GTP cyclohydrolase 1 1 (folE1) in Pseudomonas aeruginosa

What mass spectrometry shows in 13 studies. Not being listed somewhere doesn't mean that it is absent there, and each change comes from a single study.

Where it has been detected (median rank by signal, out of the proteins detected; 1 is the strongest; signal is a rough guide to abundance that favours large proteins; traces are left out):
* cultured cells (Pseudomonas aeruginosa with Pseudomonas phage WCHPA-P1) [#740 of 3400 (1 study)]
* cultured cells (Pseudomonas aeruginosa with Pseudomonas phage phiKZ) [#980 of 3000 (2 studies, 960 to 1000)]
* cultured cells [#1400 of 3000 (10 studies, middle half 1200 to 2000)]

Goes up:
* Pseudomonas aeruginosa cultured in LB medium to early stationary phase | oxaborole-resistant mutant 11 vs wild type | 2× (n=4)